== I79_013358, Carboxypeptidase D in Cricetulus griseus ==

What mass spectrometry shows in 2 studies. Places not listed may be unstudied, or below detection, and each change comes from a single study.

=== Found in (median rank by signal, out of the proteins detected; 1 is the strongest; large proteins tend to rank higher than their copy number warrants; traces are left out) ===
CHO-K1GS cells: #1200 of 4700 (1 study)
CHO-K1 cells: #2000 of 5000 (2 studies, 1900 to 2100)

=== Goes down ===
non-antibody-producing CHO-K1GS cells grown in shake-flask culture; stationary phase (168 h) vs exponential growth phase (96 h): 2× (n=4)